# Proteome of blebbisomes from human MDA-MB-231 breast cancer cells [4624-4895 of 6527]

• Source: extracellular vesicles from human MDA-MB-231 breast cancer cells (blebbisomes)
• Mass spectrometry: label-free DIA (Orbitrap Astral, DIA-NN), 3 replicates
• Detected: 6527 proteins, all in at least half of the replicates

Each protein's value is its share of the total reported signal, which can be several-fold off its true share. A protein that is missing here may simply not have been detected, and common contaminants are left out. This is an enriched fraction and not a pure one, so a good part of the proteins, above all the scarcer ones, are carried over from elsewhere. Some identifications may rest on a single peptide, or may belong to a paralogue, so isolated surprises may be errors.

Symbol	Protein name	Amount (ppm)	Seen in	Annotated in
TMCC3	Transmembrane and coiled-coil domain protein 3	11	3/3	endoplasmic reticulum
FER	Tyrosine-protein kinase Fer	11	3/3	cytoplasm and cytoskeleton
TTC38	Tetratricopeptide repeat protein 38	11	3/3	
YIF1B	Protein YIF1B	11	3/3	endoplasmic reticulum and Golgi
SRSF10	Serine/arginine-rich splicing factor 10	11	3/3	nucleus and cytoplasm
CSNK1E	Casein kinase I isoform epsilon	11	3/3	cytoplasm and nucleus
CALHM2	Calcium homeostasis modulator protein 2	11	3/3	cell membrane
HAT1	Histone acetyltransferase type B catalytic subunit	11	3/3	nucleus and mitochondrion
CENPM	Centromere protein M	11	3/3	nucleus and cytoplasm
ZNHIT2	Zinc finger HIT domain-containing protein 2	11	3/3	
MAP2K4	Dual specificity mitogen-activated protein kinase kinase 4	11	3/3	cytoplasm and nucleus
SAC3D1	SAC3 domain-containing protein 1	11	3/3	cytoplasm and cytoskeleton
AAMP	Angio-associated migratory cell protein	11	3/3	cell membrane and cytoplasm
COL7A1	Collagen alpha-1(VII) chain	11	3/3	secreted and extracellular space
ORC4	Origin recognition complex subunit 4	11	3/3	nucleus
COL2A1	Collagen alpha-1(II) chain	11	3/3	secreted and extracellular space
SNAP47	Synaptosomal-associated protein 47	11	3/3	endomembrane system and cytoplasm
UBR5	E3 ubiquitin-protein ligase UBR5	11	3/3	nucleus and cytoplasm
NOM1	Nucleolar MIF4G domain-containing protein 1	11	3/3	nucleus and nucleolus
VAMP3	Vesicle-associated membrane protein 3	11	3/3	early endosome membrane and recycling endosome membrane
SUPT5H	Transcription elongation factor SPT5	11	3/3	nucleus
MTCL1	Microtubule cross-linking factor 1	11	3/3	lateral cell membrane and apical cell membrane
SFT2D3	Vesicle transport protein SFT2C	11	3/3	membrane
LIG4	DNA ligase 4	11	3/3	nucleus
TMBIM6	Bax inhibitor 1	11	3/3	endoplasmic reticulum
FHL1	Four and a half LIM domains protein 1	11	2/3	cytoplasm and nucleus
RAPGEF1	Rap guanine nucleotide exchange factor 1	11	3/3	early endosome
SVIL	Supervillin	11	3/3	cell membrane and cytoplasm
P3H2	Prolyl 3-hydroxylase 2	11	3/3	endoplasmic reticulum and sarcoplasmic reticulum
ZSWIM8	Zinc finger SWIM domain-containing protein 8	11	3/3	cytoplasm and cytosol
LPCAT4	Lysophospholipid acyltransferase LPCAT4	11	3/3	endoplasmic reticulum
EPB41	Protein 4.1	11	3/3	cytoplasm and cytoskeleton
PAWR	PRKC apoptosis WT1 regulator protein	11	3/3	cytoplasm and nucleus
UPP1	Uridine phosphorylase 1	11	3/3	
CLIC3	Chloride intracellular channel protein 3	11	3/3	nucleus and membrane
LTV1	Protein LTV1 homolog	11	3/3	cytoplasm
TTC12	Tetratricopeptide repeat protein 12	11	3/3	cytoplasm
KDM2A	Lysine-specific demethylase 2A	11	3/3	nucleus and nucleoplasm
PITHD1	PITH domain-containing protein 1	11	3/3	cytoplasm
SMU1	WD40 repeat-containing protein SMU1	11	3/3	cytoplasm and nucleus
NAAA	N-acylethanolamine-hydrolyzing acid amidase	11	3/3	lysosome and membrane
NOC2L	Nucleolar complex protein 2 homolog	11	3/3	nucleus and nucleoplasm
FBXO38	F-box only protein 38	11	3/3	cytoplasm and cytosol
XRN1	5'-3' exoribonuclease 1	11	3/3	cytoplasm
TFIP11	Tuftelin-interacting protein 11	11	3/3	cytoplasm and nucleus
AAR2	Protein AAR2 homolog	11	3/3	
MROH1	Maestro heat-like repeat-containing protein family member 1	11	3/3	lysosome
ZDHHC18	Palmitoyltransferase ZDHHC18	11	3/3	Golgi
SCYL2	SCY1-like protein 2	11	3/3	cytoplasmic vesicle and clathrin-coated vesicle
TUT7	Terminal uridylyltransferase 7	11	3/3	cytoplasm
NOP14	Nucleolar protein 14	11	3/3	nucleus and nucleolus
AP4B1	AP-4 complex subunit beta-1	11	3/3	Golgi
DHFR	Dihydrofolate reductase	11	3/3	mitochondrion and cytoplasm
GALNT5	Polypeptide N-acetylgalactosaminyltransferase 5	11	3/3	Golgi
THOC6	THO complex subunit 6	11	3/3	nucleus
MRPL51	Large ribosomal subunit protein mL51	10	3/3	mitochondrion
TEX2	Testis-expressed protein 2	10	3/3	endoplasmic reticulum and nucleus
PHLDB2	Pleckstrin homology-like domain family B member 2	10	3/3	cytoplasm and cell cortex
VMA12	Vacuolar ATPase assembly protein VMA12	10	3/3	cytoplasmic vesicle and copi-coated vesicle membrane
SLC25A28	Mitoferrin-2	10	3/3	mitochondrion
POLR2G	DNA-directed RNA polymerase II subunit RPB7	10	3/3	nucleus
MED6	Mediator of RNA polymerase II transcription subunit 6	10	3/3	nucleus
BRAT1	Integrator complex assembly factor BRAT1	10	3/3	nucleus and cytoplasm
DDX23	Probable ATP-dependent RNA helicase DDX23	10	3/3	nucleus and chromosome
SH3TC2	SH3 domain and tetratricopeptide repeat-containing protein 2	10	3/3	
PRR11	Proline-rich protein 11	10	3/3	cytoplasm and nucleus
NT5DC1	5'-nucleotidase domain-containing protein 1	10	3/3	
HACL1	2-hydroxyacyl-CoA lyase 1	10	3/3	peroxisome
MILR1	Allergin-1	10	3/3	cell membrane
AKAP11	A-kinase anchor protein 11	10	3/3	cytoplasm and cytoskeleton
EIF4B	Eukaryotic translation initiation factor 4B	10	3/3	
MCEE	Methylmalonyl-CoA epimerase, mitochondrial	10	3/3	mitochondrion
MTERF1	Transcription termination factor 1, mitochondrial	10	3/3	mitochondrion
CISD3	CDGSH iron-sulfur domain-containing protein 3, mitochondrial	10	3/3	mitochondrion
ALG13	UDP-N-acetylglucosamine transferase subunit ALG13	10	3/3	endoplasmic reticulum
NOL9	Polynucleotide 5'-hydroxyl-kinase NOL9	10	3/3	nucleus and nucleolus
PLXNB1	Plexin-B1	10	3/3	cell membrane and secreted
METTL16	RNA N(6)-adenosine-methyltransferase METTL16	10	3/3	nucleus and cytoplasm
FAM98B	Protein FAM98B	10	3/3	nucleus and cytoplasm
PDE8A	High affinity cAMP-specific and IBMX-insensitive 3',5'-cyclic phosphodiesterase 8A	10	3/3	
HIKESHI	Protein Hikeshi	10	3/3	cytoplasm and cytosol
ARMT1	Damage-control phosphatase ARMT1	10	3/3	
HDDC2	5'-deoxynucleotidase HDDC2	10	3/3	
UTP18	U3 small nucleolar RNA-associated protein 18 homolog	10	3/3	nucleus and nucleolus
LMO7	LIM domain only protein 7	10	3/3	
TRMT61B	tRNA (adenine(58)-N(1))-methyltransferase, mitochondrial	10	3/3	mitochondrion
B3GLCT	Beta-1,3-glucosyltransferase	10	3/3	endoplasmic reticulum
TNFSF9	Tumor necrosis factor ligand superfamily member 9	10	3/3	membrane
THUMPD1	THUMP domain-containing protein 1	10	3/3	
PPWD1	Peptidylprolyl isomerase domain and WD repeat-containing protein 1	10	3/3	nucleus
PDGFRB	Platelet-derived growth factor receptor beta	10	3/3	cell membrane and cytoplasmic vesicle
ANKH	Mineralization regulator ANKH	10	3/3	cell membrane
KIFC2	Kinesin-like protein KIFC2	10	3/3	cytoplasm and cytoskeleton
MLF2	Myeloid leukemia factor 2	10	3/3	cytoplasm and nucleus
FERMT1	Fermitin family homolog 1	10	3/3	cytoplasm and cytoskeleton
HS1BP3	HCLS1-binding protein 3	10	3/3	
PIK3CB	Phosphatidylinositol 4,5-bisphosphate 3-kinase catalytic subunit beta isoform	10	3/3	cytoplasm and nucleus
RNF40	E3 ubiquitin-protein ligase BRE1B	10	3/3	nucleus
UBXN6	UBX domain-containing protein 6	10	3/3	cytoplasm and cytosol
ELP4	Elongator complex protein 4	10	3/3	cytoplasm and nucleus
ABCA3	Phospholipid-transporting ATPase ABCA3	10	3/3	endosome and multivesicular body membrane
CDC6	Cell division control protein 6 homolog	10	3/3	nucleus and cytoplasm
ACVR1B	Activin receptor type-1B	10	3/3	cell membrane
LRRFIP1	Leucine-rich repeat flightless-interacting protein 1	10	3/3	nucleus and cytoplasm
DAPK3	Death-associated protein kinase 3	10	3/3	nucleus and pml body
GCFC2	Intron Large complex component GCFC2	10	3/3	nucleus and nucleoplasm
GPR150	Probable G-protein coupled receptor 150	10	3/3	cell membrane
SLC25A35	Solute carrier family 25 member 35	10	3/3	mitochondrion
PPP1R9B	Neurabin-2	10	3/3	cytoplasm and cytoskeleton
TCTN1	Tectonic-1	10	3/3	cytoplasm and cytoskeleton
CNOT7	CCR4-NOT transcription complex subunit 7	10	3/3	nucleus and cytoplasm
UCKL1	Uridine-cytidine kinase-like 1	10	3/3	cytoplasm and nucleus
TSR3	18S rRNA aminocarboxypropyltransferase	10	3/3	cytoplasm
SLC46A3	Lysosomal proton-coupled steroid conjugate and bile acid symporter SLC46A3	10	3/3	lysosome
SMG9	Nonsense-mediated mRNA decay factor SMG9	10	3/3	
ARMCX3	Armadillo repeat-containing X-linked protein 3	10	3/3	mitochondrion and cytoplasm
SYNGR1	Synaptogyrin-1	10	3/3	cytoplasmic vesicle and secretory vesicle
PLTP	Phospholipid transfer protein	10	3/3	secreted and nucleus
TMEM69	Transmembrane protein 69	9.9	3/3	membrane
SLC35B4	Nucleotide sugar transporter SLC35B4	9.9	3/3	endoplasmic reticulum
FAM3A	Protein FAM3A	9.9	3/3	secreted
PGPEP1	Pyroglutamyl-peptidase 1	9.9	3/3	cytoplasm
CARMIL1	F-actin-uncapping protein LRRC16A	9.9	3/3	cytoplasm and cytoskeleton
GLRX2	Glutaredoxin-2, mitochondrial	9.9	3/3	mitochondrion and nucleus
CEP76	Centrosomal protein of 76 kDa	9.9	3/3	cytoplasm and cytoskeleton
SPANXB1	Sperm protein associated with the nucleus on the X chromosome B1	9.9	3/3	cytoplasm and nucleus
PPM1A	Protein phosphatase 1A	9.9	3/3	nucleus and cytoplasm
SMURF1	E3 ubiquitin-protein ligase SMURF1	9.9	3/3	cytoplasm and cell membrane
ARRB1	Beta-arrestin-1	9.9	3/3	cytoplasm and nucleus
MCOLN2	Mucolipin-2	9.9	3/3	cell membrane and late endosome membrane
SMPDL3B	Acid sphingomyelinase-like phosphodiesterase 3b	9.9	3/3	secreted and cell membrane
MON1A	Vacuolar fusion protein MON1 homolog A	9.9	3/3	
LNX2	Ligand of Numb protein X 2	9.9	3/3	
NEU3	Sialidase-3	9.9	3/3	cell membrane and membrane
CIAO2B	Cytosolic iron-sulfur assembly component 2B	9.9	3/3	nucleus and cytoplasm
SLC38A9	Neutral amino acid transporter 9	9.9	3/3	lysosome and late endosome membrane
EIF4E2	Eukaryotic translation initiation factor 4E type 2	9.9	3/3	cytoplasm and p-body
APOBEC3C	DNA dC->dU-editing enzyme APOBEC-3C	9.9	3/3	nucleus and cytoplasm
RIF1	Telomere-associated protein RIF1	9.8	3/3	nucleus and chromosome
ENAH	Protein enabled homolog	9.8	3/3	cytoplasm and cytoskeleton
EIF2D	Eukaryotic translation initiation factor 2D	9.8	3/3	cytoplasm
CDK9	Cyclin-dependent kinase 9	9.8	3/3	nucleus and cytoplasm
AGFG1	Arf-GAP domain and FG repeat-containing protein 1	9.8	3/3	nucleus and cytoplasmic vesicle
TRAPPC2L	Trafficking protein particle complex subunit 2-like protein	9.8	3/3	cytoplasm and perinuclear region
CENPB	Major centromere autoantigen B	9.8	3/3	nucleus and chromosome
ADD1	Alpha-adducin	9.8	3/3	cytoplasm and cytoskeleton
CDKAL1	Threonylcarbamoyladenosine tRNA methylthiotransferase	9.8	3/3	endoplasmic reticulum
ARMC1	Armadillo repeat-containing protein 1	9.7	3/3	cytoplasm and mitochondrion
DISP2	Protein dispatched homolog 2	9.7	3/3	membrane
ITGB2	Integrin beta-2	9.7	3/3	cell membrane and membrane raft
WBP1L	WW domain binding protein 1-like	9.7	3/3	membrane
ICMT	Protein-S-isoprenylcysteine O-methyltransferase	9.7	3/3	endoplasmic reticulum
BTAF1	TATA-binding protein-associated factor 172	9.7	3/3	nucleus
FUT4	Alpha-(1,3)-fucosyltransferase 4	9.7	3/3	Golgi
SH3PXD2A	SH3 and PX domain-containing protein 2A	9.7	3/3	cytoplasm and cell projection
BAG5	BAG family molecular chaperone regulator 5	9.7	3/3	
HEATR5A	HEAT repeat-containing protein 5A	9.7	3/3	
TMEM127	Transmembrane protein 127	9.7	3/3	cell membrane and cytoplasm
ATG12	Ubiquitin-like protein ATG12	9.7	3/3	cytoplasm and preautophagosomal structure membrane
CLIC6	Chloride intracellular channel protein 6	9.7	3/3	cytoplasm and cell membrane
WBP11	WW domain-binding protein 11	9.7	3/3	nucleus and cytoplasm
CNKSR3	Connector enhancer of kinase suppressor of ras 3	9.6	3/3	cytoplasm and apical cell membrane
ARFGAP1	ADP-ribosylation factor GTPase-activating protein 1	9.6	3/3	cytoplasm and Golgi
COQ4	Ubiquinone biosynthesis protein COQ4 homolog, mitochondrial	9.6	3/3	mitochondrion
FBXL2	F-box/LRR-repeat protein 2	9.6	3/3	membrane
USE1	Vesicle transport protein USE1	9.6	3/3	endoplasmic reticulum
TP53I3	Quinone oxidoreductase PIG3	9.6	3/3	
AFAP1L2	Actin filament-associated protein 1-like 2	9.6	3/3	cytoplasm
NFX1	Transcriptional repressor NF-X1	9.6	2/3	nucleus
SCRN2	Secernin-2	9.5	3/3	
RBM25	RNA-binding protein 25	9.5	3/3	nucleus and cytoplasm
RIC8B	Chaperone Ric-8B	9.5	3/3	cytoplasm and cell cortex
TRADD	Tumor necrosis factor receptor type 1-associated DEATH domain protein	9.5	3/3	nucleus and cytoplasm
DIP2A	Disco-interacting protein 2 homolog A	9.5	3/3	cell membrane and mitochondrion
PHKA1	Phosphorylase b kinase regulatory subunit alpha, skeletal muscle isoform	9.5	3/3	cell membrane
MRM2	rRNA methyltransferase 2, mitochondrial	9.5	3/3	mitochondrion
PRKD3	Serine/threonine-protein kinase D3	9.5	3/3	cytoplasm and membrane
POLR2H	DNA-directed RNA polymerases I, II, and III subunit RPABC3	9.5	3/3	nucleus and nucleolus
LLGL2	LLGL scribble cell polarity complex component 2	9.5	3/3	cytoplasm
PUDP	Pseudouridine-5'-phosphatase	9.5	3/3	
KCNAB2	Voltage-gated potassium channel subunit beta-2	9.5	3/3	cytoplasm and membrane
TDRD7	Tudor domain-containing protein 7	9.5	3/3	cytoplasm
SHB	SH2 domain-containing adapter protein B	9.4	3/3	cytoplasm and cell membrane
DCUN1D5	DCN1-like protein 5	9.4	3/3	nucleus and cytoplasm
TFPI	Tissue factor pathway inhibitor	9.4	2/3	secreted and microsome membrane
KBTBD2	Kelch repeat and BTB domain-containing protein 2	9.4	3/3	
ZNF622	Cytoplasmic 60S subunit biogenesis factor ZNF622	9.4	3/3	cytoplasm and nucleus
AFAP1	Actin filament-associated protein 1	9.4	3/3	cytoplasm and cytoskeleton
NGRN	Neugrin	9.4	3/3	nucleus and secreted
SNX33	Sorting nexin-33	9.4	3/3	cytoplasm and cytosol
WDR20	WD repeat-containing protein 20	9.4	3/3	cytoplasm and nucleus
LUC7L2	Putative RNA-binding protein Luc7-like 2	9.4	3/3	nucleus and nucleoplasm
CCDC88A	Girdin	9.4	3/3	cell membrane and cytoplasm
PALM2AKAP2	PALM2-AKAP2 fusion protein	9.4	3/3	apical cell membrane
ARG2	Arginase-2, mitochondrial	9.3	3/3	mitochondrion
SLC25A26	Mitochondrial S-adenosylmethionine carrier protein	9.3	3/3	mitochondrion
ATL1	Atlastin-1	9.3	3/3	endoplasmic reticulum and Golgi
SLC15A3	Solute carrier family 15 member 3	9.3	3/3	lysosome and endosome membrane
PUS7	Pseudouridylate synthase 7 homolog	9.3	3/3	nucleus
RUSC1	AP-4 complex accessory subunit RUSC1	9.3	3/3	cytoplasm and nucleus
MIGA1	Mitoguardin 1	9.3	3/3	mitochondrion
STEEP1	STING ER exit protein	9.3	2/3	cytoplasm and endoplasmic reticulum
SIRT1	NAD-dependent protein deacetylase sirtuin-1	9.3	3/3	nucleus and pml body
RAVER1	Ribonucleoprotein PTB-binding 1	9.3	3/3	nucleus and cytoplasm
GAMT	Guanidinoacetate N-methyltransferase	9.3	3/3	
MTARC1	Mitochondrial amidoxime-reducing component 1	9.3	3/3	mitochondrion and membrane
CYRIA	CYFIP-related Rac1 interactor A	9.3	3/3	membrane
TMED8	Protein TMED8	9.3	3/3	
IHH	Indian hedgehog protein	9.3	3/3	cell membrane and endoplasmic reticulum
ABHD13	Protein ABHD13	9.3	3/3	membrane
RCAN1	Calcipressin-1	9.3	3/3	
RTN1	Reticulon-1	9.3	3/3	endoplasmic reticulum and Golgi
FMR1	Fragile X messenger ribonucleoprotein 1	9.3	3/3	cytoplasm and cytoplasmic ribonucleoprotein granule
TMEM175	Endosomal/lysosomal proton channel TMEM175	9.2	3/3	endosome membrane and lysosome
FOXK1	Forkhead box protein K1	9.2	3/3	nucleus and cytoplasm
SPPL3	Signal peptide peptidase-like 3	9.2	3/3	endoplasmic reticulum and Golgi
PPP2R5B	Serine/threonine-protein phosphatase 2A 56 kDa regulatory subunit beta isoform	9.2	3/3	cytoplasm
FBXO11	F-box only protein 11	9.2	3/3	nucleus and chromosome
ADGRA3	Adhesion G protein-coupled receptor A3	9.2	3/3	membrane
RINT1	RAD50-interacting protein 1	9.2	3/3	cytoplasm and endoplasmic reticulum
VPS35L	VPS35 endosomal protein-sorting factor-like	9.2	3/3	membrane and endosome
DES	Desmin	9.2	3/3	cytoplasm and myofibril
ZDHHC3	Palmitoyltransferase ZDHHC3	9.2	3/3	Golgi
RAB11FIP1	Rab11 family-interacting protein 1	9.2	3/3	recycling endosome and cytoplasmic vesicle
RELB	Transcription factor RelB	9.2	3/3	nucleus and cytoplasm
SELENOO	Protein adenylyltransferase SelO, mitochondrial	9.1	3/3	mitochondrion
WDR37	WD repeat-containing protein 37	9.1	3/3	cytoplasm and nucleus
H1-2	Histone H1.2	9.1	2/3	nucleus and chromosome
METTL13	eEF1A lysine and N-terminal methyltransferase	9.1	3/3	cytoplasm and nucleus
SRGAP1	SLIT-ROBO Rho GTPase-activating protein 1	9.1	3/3	
STEAP1	STEAP1 protein	9.1	3/3	endosome membrane and cell membrane
UTP6	U3 small nucleolar RNA-associated protein 6 homolog	9.1	3/3	nucleus and nucleolus
AHCYL2	Adenosylhomocysteinase 3	9.1	3/3	cytoplasm and microsome
ANKRD33B	Ankyrin repeat domain-containing protein 33B	9.1	3/3	
SREK1	Splicing regulatory glutamine/lysine-rich protein 1	9.1	3/3	nucleus
FPR1	fMet-Leu-Phe receptor	9.1	3/3	cell membrane
DOK1	Docking protein 1	9.1	3/3	cytoplasm and nucleus
LGALSL	Galectin-related protein	9.1	3/3	
SLC9A7	Sodium/hydrogen exchanger 7	9.1	3/3	Golgi and recycling endosome membrane
HLA-DMB	HLA class II histocompatibility antigen, DM beta chain	9.1	3/3	late endosome membrane and lysosome
AKT2	RAC-beta serine/threonine-protein kinase	9	3/3	cytoplasm and nucleus
GJB2	Gap junction beta-2 protein	9	3/3	cell membrane and cell junction
SLC30A6	Zinc transporter 6	9	3/3	Golgi
IGLL5	Immunoglobulin lambda-like polypeptide 5	9	3/3	secreted
PLCD1	1-phosphatidylinositol 4,5-bisphosphate phosphodiesterase delta-1	9	3/3	
ULK3	Serine/threonine-protein kinase ULK3	9	3/3	cytoplasm
CRLF3	Cytokine receptor-like factor 3	9	3/3	cytoplasm
RCL1	RNA 3'-terminal phosphate cyclase-like protein	9	3/3	nucleus and nucleolus
GLA	Alpha-galactosidase A	9	3/3	lysosome
DDX10	Probable ATP-dependent RNA helicase DDX10	9	3/3	cytoplasm and nucleus
SHTN1	Shootin-1	9	3/3	perikaryon and cell projection
SAFB	Scaffold attachment factor B1	9	3/3	nucleus
DNM1	Dynamin-1	8.9	3/3	cell membrane and membrane
ALKBH7	Alpha-ketoglutarate-dependent dioxygenase alkB homolog 7, mitochondrial	8.9	3/3	mitochondrion
TRRAP	Transformation/transcription domain-associated protein	8.9	3/3	nucleus
ST3GAL6	Type 2 lactosamine alpha-2,3-sialyltransferase	8.9	3/3	Golgi
PRPF4	U4/U6 small nuclear ribonucleoprotein Prp4	8.9	3/3	nucleus
GTF2F2	General transcription factor IIF subunit 2	8.9	3/3	nucleus
NCCRP1	F-box only protein 50	8.9	3/3	cytoplasm
EFNB1	Ephrin-B1	8.9	3/3	cell membrane and membrane raft
POSTN	Periostin	8.9	3/3	Golgi and secreted
SMIM26	Small integral membrane protein 26	8.9	3/3	mitochondrion
MKLN1	Muskelin	8.9	3/3	cytoplasm and cytosol
ITPA	Inosine triphosphate pyrophosphatase	8.9	3/3	cytoplasm
PEX2	Peroxisome biogenesis factor 2	8.8	3/3	peroxisome
RNF214	RING finger protein 214	8.8	3/3	
EVA1A	Protein eva-1 homolog A	8.8	3/3	endoplasmic reticulum and lysosome
CCDC43	Coiled-coil domain-containing protein 43	8.8	3/3	
LPAR1	Lysophosphatidic acid receptor 1	8.8	3/3	cell surface and cell membrane
ABHD5	1-acylglycerol-3-phosphate O-acyltransferase ABHD5	8.8	3/3	cytoplasm and lipid droplet
STAP2	Signal-transducing adaptor protein 2	8.8	3/3	cytoplasm
NBEAL2	Neurobeachin-like protein 2	8.8	3/3	endoplasmic reticulum